# Mus musculus Dpy19l1 (Protein C-mannosyl-transferase DPY19L1)

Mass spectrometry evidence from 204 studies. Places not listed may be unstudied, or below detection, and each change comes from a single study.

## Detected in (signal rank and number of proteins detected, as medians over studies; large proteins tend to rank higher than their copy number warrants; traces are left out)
- sperm  #1000 of 3800 (2 studies, 850 to 1200)
- forebrain excitatory neurons  #1400 of 4700 (1 study)
- midbrain  #1500 of 5100 (1 study)
- tenocytes  #1700 of 6200 (1 study)
- splenic red pulp macrophages  #1900 of 6400 (1 study)
- embryonic cerebral cortex  #1900 of 6200 (2 studies, 930 to 2900)
- inhibitory forebrain neurons  #1600 of 3800 (1 study)
- lung fibroblasts  #2300 of 7100 (1 study)
- induced regulatory T cells  #1700 of 3800 (1 study)
- spinal cord macrophages  #2600 of 8400 (1 study)
- microglia  #2300 of 6300 (7 studies, 2200 to 5100)
- cerebellum  #2600 of 6900 (3 studies, 2300 to 4200)
- gonadal adipose tissue  #2500 of 6400 (1 study)
- hepatocytes  #2700 of 7100 (2 studies, 2500 to 2900)
- calvarial osteoblasts  #2300 of 4800 (1 study)
- bone marrow monocytes  #2100 of 4100 (1 study)
- liver  #2600 of 5700 (45 studies, middle half 2300 to 3100)
- fibroblasts  #2700 of 6400 (2 studies, 2300 to 3100)
- naive CD8+ T cells  #2400 of 4700 (2 studies, 1900 to 3000)
- cultured microglia  #3000 of 7000 (1 study)
- C2C12 cells  #3100 of 7200 (1 study)
- peritoneal macrophages  #3000 of 6800 (1 study)
- cortex  #3000 of 6700 (1 study)
- retina  #2900 of 6100 (5 studies, 2600 to 4000)
- natural killer cells  #2600 of 4600 (1 study)
- spleen  #3500 of 8100 (7 studies, 2600 to 4700)
- subcutaneous white adipose tissue  #3000 of 5900 (2 studies, 2300 to 3700)
- NIH-3T3 cells  #3000 of 5700 (3 studies, 1100 to 3600)
- muscle stem cells  #3100 of 5900 (2 studies, 3000 to 3100)
- dorsal root ganglion  #3500 of 7600 (2 studies, 2600 to 4400)
- embryonic fibroblasts  #3200 of 6500 (12 studies, middle half 2300 to 4200)
- embryo head  #3500 of 7400 (1 study)
- striatum  #3400 of 7000 (2 studies, 1500 to 5300)
- primary hepatocytes  #2900 of 4900 (2 studies, 2500 to 3200)
- hippocampus  #3300 of 6300 (4 studies, 2600 to 4600)
- immortalized bone marrow-derived macrophages  #3000 of 5100 (1 study)
- cortical neurons  #3200 of 6000 (3 studies, 2900 to 3700)
- prefrontal cortex  #3100 of 5500 (2 studies)
- brain endothelial cells  #3100 of 5500 (3 studies, 2400 to 3300)
- MutuDC cells  #3400 of 6400 (1 study)
- testis  #3900 of 8400 (3 studies, 3200 to 5400)
- IMG microglial cells  #3700 of 7700 (2 studies, 3700 to 3800)
- cancer-associated fibroblasts  #3200 of 5500 (1 study)
- liver endothelial cells  #2800 of 4100 (1 study)
- γδT17 cells  #3400 of 6100 (1 study)
- forebrain  #3800 of 7600 (1 study)
- cardiac outflow tract  #3500 of 6200 (1 study)
- cerebral cortex  #3700 of 7000 (5 studies, 920 to 5200)
- primary myoblasts  #3200 of 5000 (2 studies, 2500 to 3900)
- hepatoma cells  #4200 of 8600 (1 study)
- neural retina  #3600 of 6200 (2 studies, 3500 to 3700)
- preosteoclasts  #3400 of 5600 (1 study)
- cytotoxic T cells  #3700 of 6800 (3 studies, 3500 to 4000)
- ovary  #3800 of 6900 (2 studies, 3700 to 3900)
- thoracic aorta  #4100 of 7900 (1 study)
- glomeruli  #4500 of 9700 (1 study)
- round spermatids  #3600 of 6100 (2 studies, 3200 to 4100)
- thalamus  #4400 of 8800 (1 study)
- BV-2 cells  #4000 of 7100 (2 studies, 2800 to 5100)
- CD4+ T cells  #4100 of 7200 (4 studies, 2800 to 5000)
- bone marrow-derived macrophages  #3800 of 6300 (3 studies, 3800 to 4100)
- brain  #4100 of 6900 (15 studies, middle half 3600 to 4700)
- lung  #4500 of 8400 (5 studies, 3100 to 6300)
- bone marrow inflammatory monocytes  #4000 of 6700 (1 study)
- bone marrow  #4300 of 7600 (2 studies, 3300 to 5300)
- CD8+ T cells  #4100 of 6900 (6 studies, 2600 to 4800)
- brown adipose tissue  #4500 of 7900 (1 study)
- large intestine  #4300 of 7300 (1 study)
- kidney glomerulus  #4800 of 8800 (1 study)
- B16-F10 cells  #4500 of 7400 (1 study)
- subcutaneous adipose tissue  #4900 of 8700 (1 study)
- primary neurons  #5100 of 9200 (1 study)
- kidney  #4900 of 8200 (3 studies, 3900 to 5300)
- T cells  #4400 of 6800 (2 studies, 3900 to 4900)
- stomach  #4700 of 7700 (3 studies, 4000 to 5300)
- embryonic stem cells  #4500 of 6800 (3 studies, 2700 to 5200)
- visceral adipose tissue  #5200 of 8700 (1 study)
- gonadal white adipocytes  #4900 of 7600 (1 study)
- thymus  #5000 of 8000 (1 study)
- B cells  #5200 of 7500 (1 study)
- spinal cord stem cell cultures  #5400 of 7700 (1 study)
- blood progenitor cells  #5700 of 8300 (1 study)
- MIN6 cells  #5800 of 8300 (1 study)
- colon  #6000 of 8800 (1 study)

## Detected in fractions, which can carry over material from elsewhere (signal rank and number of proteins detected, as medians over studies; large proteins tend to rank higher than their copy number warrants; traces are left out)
- B16-F10 cells, protein aggregates  #280 of 1400 (1 study)
- spleen, integral membranes  #600 of 2200 (1 study)
- bone marrow, membranes  #1700 of 8500 (1 study)
- gonadal white adipocytes, culture medium  #1800 of 6900 (1 study)

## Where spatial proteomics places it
- endoplasmic reticulum  cortical neurons
- endoplasmic reticulum and golgi apparatus  E14TG2a cells

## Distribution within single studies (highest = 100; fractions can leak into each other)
- microglia 100, cultured microglia 49, BV-2 cells 11
- liver 100, brain 69, kidney 27
- subcutaneous white adipose tissue 100, brain 98, gonadal adipose tissue 92, spleen 76, down to large intestine 40
- dorsal spinal cord 100, paw skin 31, dorsal root ganglion 25
- fractions of neural stem cells: nucleus 100, whole 82, cytosol 22
- fractions of 4T1 cells: motile vesicles 100, blebbisomes 79, 2800 g pellet 48, large extracellular vesicles 14, down to small extracellular vesicles 5

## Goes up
- mouse Ba/F3 pro-B cells expressing JAK2 V617F; Ybx1 shRNA knockdown vs non-targeting shRNA: 2.4× (n=4)
- in vitro activated cytotoxic T lymphocytes from mouse, maintained in IL-2; Usp30 knockout vs wild type, both restimulated with anti-CD3 for 4.5 h: 1.6× (n=4)
- mouse embryonic fibroblasts and early iPSC colonies during reprogramming with Yamanaka factors; CYLD-deficient vs wild-type, day 3 of reprogramming: 1.6× (n=3)
- mouse embryonic fibroblasts and early iPSC colonies during reprogramming with Yamanaka factors; CYLD-deficient vs wild-type, day 4 of reprogramming: 1.6× (n=3)
- mouse EPP2 pancreatic cancer cells with doxycycline-induced Cas9; Elp3 knockout vs control, both DMSO: 1.7× (n=5)
- mouse EPP2 pancreatic cancer cells with doxycycline-induced Cas9; Ctu1 knockout vs control, both with 50 nM rapamycin: 1.6× (n=5)
- mouse EPP2 pancreatic cancer cells with doxycycline-induced Cas9; Elp3 knockout vs control, both with 50 nM rapamycin: 1.6× (n=5)
- mouse embryonic stem cell-derived gastruloids; 48 h vs 0 h: quantified only in 48 h (n=3)
- mouse embryonic stem cell-derived gastruloids; 72 h vs 0 h: quantified only in 72 h (n=3)
- mouse embryonic stem cell-derived gastruloids; 96 h vs 0 h: quantified only in 96 h (n=3)
- mouse embryonic stem cell-derived gastruloids; 120 h vs 0 h: quantified only in 120 h (n=3)
- liver of C57BL/6N-background mice; Apc/Smad4 intestinal cancer cachexia vs wild-type littermates, males: 1.3× (n=2)
- liver of male C57BL/6 mice; NPLC0393 vs no NPLC0393, both with CCl4: 1.8× (n=3)
- liver of mice; treadmill exercise training vs sedentary, both on a high-fat diet: 1.5× (n=8)
- mouse NIH/3T3 fibroblasts; cycloheximide vs control: 2.3× (n=4)
- sorted male germ cells from mouse testis; early diplotene vs late pachytene spermatocytes: 2.8× (n=3)
- murine T cells; hypoxia vs normoxia, wild type: 2.1× (n=4)

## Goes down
- primary B cells from mouse lymph nodes; activated vs naive: 1.6× (n=3)
- splenic CD23+ B cells from mice, purified and stimulated in vitro; TLR9 ligand added vs none, in wild-type B cells stimulated with anti-IgM and anti-CD40: 1.5× (n=4)
- splenic CD23+ B cells from mice, purified and stimulated in vitro; TLR9 ligand added vs none, in Rock1 knockout B cells stimulated with anti-IgM and anti-CD40: 1.4× (n=4)
- CD8+ T cells from wild-type mice; CD3/CD28 stimulation for 48 h vs not stimulated, Foxk1 knockout: 2.2× (n=4)
- mouse E14Tg2a embryonic stem cells; serum/LIF steady state vs 2iL ground state: quantified only in 2iL ground state (n=3)
- mouse E14Tg2a embryonic stem cells; epiblast-like stem cells (72 h) vs 2iL ground state: quantified only in 2iL ground state (n=3)
- mouse E14Tg2a embryonic stem cells; 2iL to serum/LIF for 1 day vs 2iL: quantified only in 2iL ground state (n=3)
- mouse E14Tg2a embryonic stem cells; 2iL to serum/LIF for 3 days vs 2iL: quantified only in 2iL ground state (n=3)
- kidney of C57BL/6J mice; 4 weeks vs 1 week of age: 1.9× (n=10)
- liver of male C57BL/6 mice; CCl4 vs olive oil control: 1.6× (n=3)
- liver of mice; liver-specific Lonp1 knockout vs wild type: 1.6× (n=3)
- liver of mice; high-fat diet vs normal chow diet: 1.9× (n=8)

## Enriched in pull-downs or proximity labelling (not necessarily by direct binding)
- streptavidin pull-downs of biotinylated proteins from isolated cortical blood vessels of adult mice with astrocyte-specific AAV expression; astrocyte TurboID endfoot pull-down vs tdTomato control pull-down, both LPS-injected: quantified only in TurboID LPS (n=3)

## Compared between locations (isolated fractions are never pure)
- extracellular vesicles from mouse 4T1 breast cancer cells; MoVes vs small EVs: 21× higher (n=3)
- extracellular vesicles from mouse 4T1 breast cancer cells; MoVes vs large EVs: 5.5× higher (n=3)
- Mus musculus; brain capillary fraction vs whole brain lysate: 2.4× higher (n=4)
- Mus musculus; dorsal spinal cord vs dorsal root ganglia: 3.7× higher (n=6)
- Mus musculus; kidney vs brain: 2.6× lower (n=2)
- Mus musculus nuclear extract; kidney vs liver, ZT7: 3.7× lower (n=3)
- Mus musculus; liver vs brain: 1.4× higher (n=2)
- mouse neural stem cells; nucleus vs cytosol: 4.5× higher (n=4)

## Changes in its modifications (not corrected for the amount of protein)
- S46 phosphorylation (A6X919): mouse Ba/F3 pro-B cells expressing JAK2 V617F; MEK inhibitor vs DMSO: 2.1× higher (n=4)
- S46 phosphorylation (A6X919): ULK1/ULK2 double knockout mouse embryonic fibroblasts; HBSS starvation (1 h) vs fed DMEM, in ULK1-re-expressing cells: 1.6× lower (n=5)
- S46 phosphorylation (A6X919): quiescent primary lung fibroblasts from mice, grown to confluence in culture; 32 °C vs 37 °C, both in 350 mOsm/l medium: 2.4× lower (n=2)
- T43 phosphorylation (A6X919): ULK1/ULK2 double knockout mouse embryonic fibroblasts; HBSS starvation (1 h) vs fed DMEM, in ULK1-re-expressing cells: 1.6× higher (n=5)